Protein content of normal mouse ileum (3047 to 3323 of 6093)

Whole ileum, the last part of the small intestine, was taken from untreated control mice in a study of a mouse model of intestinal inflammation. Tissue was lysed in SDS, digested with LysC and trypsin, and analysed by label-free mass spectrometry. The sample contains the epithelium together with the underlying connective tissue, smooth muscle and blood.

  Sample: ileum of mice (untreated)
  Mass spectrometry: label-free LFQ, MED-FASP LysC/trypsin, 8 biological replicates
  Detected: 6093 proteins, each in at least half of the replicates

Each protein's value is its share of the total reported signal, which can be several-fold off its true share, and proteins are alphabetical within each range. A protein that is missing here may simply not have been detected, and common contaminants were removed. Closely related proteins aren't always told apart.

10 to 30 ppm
  AP2-associated protein kinase 1 (Aak1)
  Alanine--tRNA ligase, mitochondrial (Aars2)
  Bile salt export pump (Abcb11)
  BRISC complex subunit Abraxas 2 (Abraxas2)
  Beta-actin-like protein 2 (Actbl2)
  Uncharacterized aarF domain-containing protein kinase 5 (Adck5)
  Adhesion G protein-coupled receptor E5 (Adgre5)
  ADP-ribosylhydrolase ARH3 (Adprs)
  Mitochondrial inner membrane m-AAA protease component AFG3L1 (Afg3l1)
  1-acyl-sn-glycerol-3-phosphate acyltransferase alpha (Agpat1)
  Alkyldihydroxyacetonephosphate synthase, peroxisomal (Agps)
  Allograft inflammatory factor 1 (Aif1)
  1,5-anhydro-D-fructose reductase (Akr1e2)
  Protein amnionless (Amn)
  Anoctamin-10 (Ano10)
  Arf-GAP with Rho-GAP domain, ANK repeat and PH domain-containing protein 1 (Arap1)
  Brefeldin A-inhibited guanine nucleotide-exchange protein 2 (Arfgef2)
  Rho guanine nucleotide exchange factor 10-like protein (Arhgef10l)
  Rho guanine nucleotide exchange factor 5 (Arhgef5)
  Aspartoacylase (Aspa)
  V-type proton ATPase subunit D (Atp6v1d)
  Beta-1,4-galactosyltransferase 1 (B4galt1)
  BRISC and BRCA1-A complex member 1 (Babam1)
  Brain acid soluble protein 1 (Basp1)
  Apoptosis facilitator Bcl-2-like protein 14 (Bcl2l14)
  UPF0696 protein C11orf68 homolog (Bles03)
  Ribosome biogenesis protein BOP1 (Bop1)
  Ribosome biogenesis protein BRX1 homolog (Brix1)
  Phospholipid transfer protein C2CD2L (C2cd2l)
  Calretinin (Calb2)
  Coiled-coil domain-containing protein 9 (Ccdc9)
  Parafibromin (Cdc73)
  Cyclin-dependent kinase 11B (Cdk11b)
  CDKN2A-interacting protein (Cdkn2aip)
  Ceramide transfer protein (Cert1)
  Complement factor H (Cfh)
  Cofilin-2 (Cfl2)
  Mitochondrial intermembrane space import and assembly protein 40 (Chchd4)
  Calcium homeostasis endoplasmic reticulum protein (Cherp)
  Charged multivesicular body protein 1a (Chmp1a)
  Charged multivesicular body protein 6 (Chmp6)
  Probable cytosolic iron-sulfur protein assembly protein CIAO1 (Ciao1)
  Cytosolic iron-sulfur assembly component 2B (Ciao2b)
  Creatine kinase M-type (Ckm)
  Chloride intracellular channel protein 6 (Clic6)
  Connector enhancer of kinase suppressor of Ras 1 (Cnksr1)
  CCR4-NOT transcription complex subunit 9 (Cnot9)
  Protein canopy homolog 3 (Cnpy3)
  Cordon-bleu protein-like 1 (Cobll1)
  COMM domain-containing protein 3 (Commd3)
  COMM domain-containing protein 5 (Commd5)
  Complement component receptor 1-like protein (Cr1l)
  Carnitine O-acetyltransferase (Crat)
  Spliceosome-associated protein CWC15 homolog (Cwc15)
  Cytochrome P450 (Cyp2d22)
  DCN1-like protein 1 (Dcun1d1)
  ATP-dependent RNA helicase DDX18 (Ddx18)
  DENN domain-containing protein 2B (Dennd2b)
  ATP-dependent RNA helicase DHX29 (Dhx29)
  Death-inducer obliterator 1 (Dido1)
  DIS3-like exonuclease 2 (Dis3l2)
  DnaJ homolog subfamily B member 1 (Dnajb1)
  DnaJ homolog subfamily C member 2 (Dnajc2)
  DnaJ homolog subfamily C member 5 (Dnajc5)
  DnaJ homolog subfamily C member 9 (Dnajc9)
  Dedicator of cytokinesis protein 5 (Dock5)
  Dedicator of cytokinesis protein 8 (Dock8)
  Zinc finger protein ubi-d4 (Dpf2)
  Dr1-associated corepressor (Drap1)
  Dual specificity protein phosphatase 3 (Dusp3)
  Eosinophil cationic protein 2 (Ear2)
  Ephrin-B1 (Efnb1)
  Interferon-induced, double-stranded RNA-activated protein kinase (Eif2ak2)
  Eukaryotic translation initiation factor 2 subunit 3, Y-linked (Eif2s3y)
  Elongator complex protein 3 (Elp3)
  Endoplasmic reticulum membrane protein complex subunit 7 (Emc7)
  Histone acetyltransferase p300 (Ep300)
  Epsin-1 (Epn1)
  Receptor tyrosine-protein kinase erbB-3 (Erbb3)
  Endoplasmic reticulum-Golgi intermediate compartment protein 2 (Ergic2)
  Exocyst complex component 5 (Exoc5)
  Exosome complex component 10 (Exosc10)
  Exosome complex component RRP4 (Exosc2)
  Protein FAM151A (Fam151a)
  Protein FAM98A (Fam98a)
  Fibulin-1 (Fbln1)
  Fructose-1,6-bisphosphatase 1 (Fbp1)
  F-box/LRR-repeat protein 8 (Fbxl8)
  F-box only protein 22 (Fbxo22)
  F-BAR domain only protein 2 (Fcho2)
  Squalene synthase (Fdft1)
  FH1/FH2 domain-containing protein 1 (Fhod1)
  Peptidyl-prolyl cis-trans isomerase FKBP11 (Fkbp11)
  FERM domain-containing protein 8 (Frmd8)
  Ferric-chelate reductase 1 (FRRS1)
  Galanin peptides (Gal)
  Galactose-3-O-sulfotransferase 2 (Gal3st2)
  Guanylate-binding protein 9 (Gbp9)
  Glycosylated lysosomal membrane protein (Glmp)
  GMP reductase 2 (Gmpr2)
  Golgi-associated PDZ and coiled-coil motif-containing protein (Gopc)
  Guanylin (Guca2a)
  Histone acetyltransferase type B catalytic subunit (Hat1)
  HBS1-like protein (Hbs1l)
  Probable E3 ubiquitin-protein ligase HERC4 (Herc4)
  Protein HGH1 homolog (Hgh1)
  Porphobilinogen deaminase (Hmbs)
  Hemicentin-2 (Hmcn2)
  Iron-sulfur cluster assembly factor IBA57, mitochondrial (Iba57)
  Intercellular adhesion molecule 1 (Icam1)
  Interferon alpha-inducible protein 27-like protein 2B (Ifi27l2b)
  Immunoglobulin heavy constant mu (Ighm)
  Ig kappa chain V-II region 7S34.1 (Igkv2-137)
  Inhibitor of nuclear factor kappa-B kinase subunit beta (Ikbkb)
  Integrin alpha-L (Itgal)
  Inter-alpha-trypsin inhibitor heavy chain H3 (Itih3)
  Inositol 1,4,5-trisphosphate-gated calcium channel ITPR2 (Itpr2)
  Intersectin-1 (Itsn1)
  Influenza virus NS1A-binding protein homolog (Ivns1abp)
  Importin subunit alpha-5 (Kpna1)
  Serine beta-lactamase-like protein LACTB, mitochondrial (Lactb)
  LanC-like protein 2 (Lancl2)
  Probable leucine--tRNA ligase, mitochondrial (Lars2)
  Ribosomal biogenesis protein LAS1L (Las1l)
  Lipoyl synthase, mitochondrial (Lias)
  Lon protease homolog 2, peroxisomal (Lonp2)
  Leucine-rich HEV glycoprotein (Lrg1)
  Leucine-rich repeat-containing protein 40 (Lrrc40)
  E3 ubiquitin-protein ligase MARCHF5 (Marchf5)
  Membrane-bound acylglycerophosphatidylinositol O-acyltransferase MBOAT7 (Mboat7)
  Malignant T-cell-amplified sequence 1 (Mcts1)
  MICOS complex subunit MIC13 (Micos13)
  Large ribosomal subunit protein uL11m (Mrpl11)
  Large ribosomal subunit protein uL2m (Mrpl2)
  Large ribosomal subunit protein mL53 (Mrpl53)
  Small ribosomal subunit protein mS22 (Mrps22)
  Small ribosomal subunit protein mS35 (Mrps35)
  Small ribosomal subunit protein uS5m (Mrps5)
  Small ribosomal subunit protein uS7m (Mrps7)
  Methylsterol monooxygenase 1 (Msmo1)
  Metastasis-associated protein MTA3 (Mta3)
  NADH-ubiquinone oxidoreductase chain 1 (Mtnd1)
  Diphosphomevalonate decarboxylase (Mvd)
  Myelin expression factor 2 (Myef2)
  Unconventional myosin-Va (Myo5c)
  N-alpha-acetyltransferase 10 (Naa10)
  N-alpha-acetyltransferase 30 (Naa30)
  Glutamine-dependent NAD(+) synthetase (Nadsyn1)
  Ncbp2 antisense 2 (head to head) (Ncbp2as2)
  NADH dehydrogenase [ubiquinone] 1 alpha subcomplex assembly factor 2 (Ndufaf2)
  NADH dehydrogenase [ubiquinone] 1 beta subcomplex subunit 11, mitochondrial (Ndufb11)
  NADH dehydrogenase [ubiquinone] iron-sulfur protein 6, mitochondrial (Ndufs6)
  NADH:ubiquinone oxidoreductase core subunit V3 (Ndufv3)
  Ribosome quality control complex subunit NEMF (Nemf)
  Ephexin-1 (Ngef)
  H/ACA ribonucleoprotein complex subunit 2 (Nhp2)
  RNA-binding protein NOB1 (Nob1)
  28S rRNA (cytosine-C(5))-methyltransferase (Nop2)
  Nucleolar protein 9 (Nop9)
  NPC intracellular cholesterol transporter 2 (Npc2)
  ADP-sugar pyrophosphatase (Nudt5)
  Protein numb homolog (Numb)
  Nuclear pore complex protein Nup88 (Nup88)
  Occludin (Ocln)
  Oncomodulin (Ocm)
  Opioid growth factor receptor (Ogfr)
  Olfactomedin-4 (Olfm4)
  Optic atrophy 3 protein homolog (Opa3)
  Protein OS-9 (Os9)
  Protocadherin 1 (Pcdh1)
  Phosducin-like protein 3 (Pdcl3)
  Pyruvate dehydrogenase protein X component, mitochondrial (Pdhx)
  PDZ and LIM domain protein 2 (Pdlim2)
  PDZ and LIM domain protein 4 (Pdlim4)
  [Pyruvate dehydrogenase [acetyl-transferring]]-phosphatase 2, mitochondrial (Pdp2)
  GPI inositol-deacylase (Pgap1)
  GPI ethanolamine phosphate transferase 3, catalytic subunit (Pigo)
  Phosphatidylinositol 5-phosphate 4-kinase type-2 gamma (Pip4k2c)
  Bifunctional polynucleotide phosphatase/kinase (Pnkp)
  Podocalyxin (Podxl)
  DNA-directed RNA polymerase II subunit RPB3 (Polr2c)
  Nuclear envelope pore membrane protein POM 121 (Pom121)
  Amidophosphoribosyltransferase (Ppat)
  Peptidyl-prolyl cis-trans isomerase F, mitochondrial (Ppif)
  Peptidyl-prolyl cis-trans isomerase H (Ppih)
  Peptidyl-prolyl cis-trans isomerase-like 1 (Ppil1)
  Protein phosphatase 1B (Ppm1b)
  Serine/threonine-protein phosphatase 4 regulatory subunit 1 (Ppp4r1)
  cAMP-dependent protein kinase catalytic subunit alpha (Prkaca)
  cAMP-dependent protein kinase type II-beta regulatory subunit (Prkar2b)
  Serine/threonine-protein kinase PRP4 homolog (Prp4k)
  Exopolyphosphatase PRUNE1 (Prune1)
  Phosphoserine phosphatase (Psph)
  Ras-related protein Rab-32 (Rab32)
  Rab GTPase-binding effector protein 2 (Rabep2)
  mRNA export factor (Rae1)
  Serine hydrolase RBBP9 (Rbbp9)
  Pre-mRNA-splicing factor RBM22 (Rbm22)
  Replication factor C subunit 2 (Rfc2)
  Replication factor C subunit 4 (Rfc4)
  Chaperone Ric-8A (Ric8a)
  RNA-binding protein with serine-rich domain 1 (Rnps1)
  Large ribosomal subunit protein eL37 (Rpl37)
  Ribonuclease P protein subunit p30 (Rpp30)
  Sterile alpha motif domain-containing protein 9-like (Samd9l)
  Specifically androgen-regulated gene protein (Sarg)
  Protein strawberry notch homolog 1 (Sbno1)
  Secretagogin (Scgn)
  N-terminal kinase-like protein (Scyl1)
  Septin-4 (Septin4)
  Splicing factor 3B subunit 4 (Sf3b4)
  Small G protein signaling modulator 3 (Sgsm3)
  Leucine-rich repeat protein SHOC-2 (Shoc2)
  Solute carrier family 12 member 6 (Slc12a6)
  Solute carrier family 12 member 9 (Slc12a9)
  Chloride anion exchanger (Slc26a3)
  Zinc transporter ZIP4 (Slc39a4)
  Large neutral amino acids transporter small subunit 4 (Slc43a2)
  Sodium-coupled monocarboxylate transporter 1 (Slc5a8)
  Sodium- and chloride-dependent transporter XTRP3A (Slc6a20a/Slc6a20b)
  Y+L amino acid transporter 1 (Slc7a7)
  Large neutral amino acids transporter small subunit 2 (Slc7a8)
  Sodium/hydrogen exchanger 1 (Slc9a1)
  Stromal membrane-associated protein 1 (Smap1)
  Serine/threonine-protein kinase SMG1 (Smg1)
  Sorting nexin-27 (Snx27)
  Sorbin and SH3 domain-containing protein 2 (Sorbs2)
  Sortilin-related receptor (Sorl1)
  Squalene monooxygenase (Sqle)
  Signal recognition particle 19 kDa protein (Srp19)
  Serine/arginine-rich splicing factor 9 (Srsf9)
  StAR-related lipid transfer protein 4 (Stard4)
  Serine/threonine-protein kinase 3 (Stk3)
  STE20/SPS1-related proline-alanine-rich protein kinase (Stk39)
  Spermatid perinuclear RNA-binding protein (Strbp)
  Striatin-3 (Strn3)
  Syntaxin-7 (Stx7)
  Small ubiquitin-related modifier 1 (Sumo1)
  Phosphatidate cytidylyltransferase, mitochondrial (Tamm41)
  TBC1 domain family member 10B (Tbc1d10b)
  F-box-like/WD repeat-containing protein TBL1XR1 (Tbl1xr1)
  Transducin beta-like protein 3 (Tbl3)
  TRPM8 channel-associated factor 2 (Tcaf2)
  L-threonine aldolase (Tha1)
  Mitochondrial import inner membrane translocase subunit Tim8 B (Timm8b)
  Bax inhibitor 1 (Tmbim6)
  Transmembrane protein 11, mitochondrial (Tmem11)
  Tensin-3 (Tns3)
  Toll-interacting protein (Tollip)
  Mitochondrial import receptor subunit TOM5 homolog (Tomm5)
  Trafficking protein particle complex subunit 13 (Trappc13)
  Tripartite motif-containing protein 2 (Trim2)
  Transformation/transcription domain-associated protein (Trrap)
  Ubiquitin-associated domain-containing protein 2 (Ubac2)
  Ubiquitin domain-containing protein UBFD1 (Ubfd1)
  Ubiquitin carboxyl-terminal hydrolase isozyme L1 (Uchl1)
  Vesicle-associated membrane protein 8 (Vamp8)
  Proto-oncogene vav (Vav1)
  Vacuolar ATPase assembly integral membrane protein Vma21 (Vma21)
  Vacuolar protein sorting-associated protein 18 homolog (Vps18)
  Vacuolar protein-sorting-associated protein 36 (Vps36)
  Vacuolar protein sorting-associated protein 53 homolog (Vps53)
  V-set and immunoglobulin domain-containing protein 10 (Vsig10)
  WASH complex subunit 4 (Washc4)
  WASH complex subunit 5 (Washc5)
  WD repeat- and FYVE domain-containing protein 4 (Wdfy4)
  WD repeat-containing protein 13 (Wdr13)
  WD repeat-containing protein 43 (Wdr43)
  NEDD4-like E3 ubiquitin-protein ligase WWP2 (Wwp2)
  X-ray repair cross-complementing protein 5 (Xrcc5)
  X-ray repair cross-complementing protein 6 (Xrcc6)
  Protein YIPF4 (Yipf4)
  Zinc finger and BTB domain-containing protein 7B (Zbtb7b)
  Zinc finger CCCH domain-containing protein 11A (Zc3h11a)
  Zinc finger RNA-binding protein (Zfr)
  DBIRD complex subunit ZNF326 (Znf326)
  Zinc finger protein 654 (Znf654)